**Chlorocebus sabaeus Pleckstrin homology domain containing A2 (PLEKHA2)**

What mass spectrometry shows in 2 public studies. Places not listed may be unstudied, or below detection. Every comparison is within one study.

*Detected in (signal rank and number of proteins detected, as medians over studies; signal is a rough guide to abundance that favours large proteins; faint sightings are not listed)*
- Vero E6 cells — no. 3100 of 6100 (1 study)
- Vero E6 cells (Chlorocebus sabaeus with Severe acute respiratory syndrome coronavirus 2) — no. 3300 of 6100 (1 study)
- COS-7 cells — no. 5400 of 7900 (1 study)